**LOC714675 – LRRC37A/B like protein 1 C-terminal domain-containing protein in Macaca mulatta**

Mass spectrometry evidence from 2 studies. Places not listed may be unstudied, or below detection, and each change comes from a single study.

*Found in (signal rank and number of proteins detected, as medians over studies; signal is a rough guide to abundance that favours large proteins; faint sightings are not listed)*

seminal plasma — rank 1100 of 1600 (1 study)
adrenal gland — rank 2500 of 7100 (1 study)
thymus — rank 4000 of 6800 (1 study)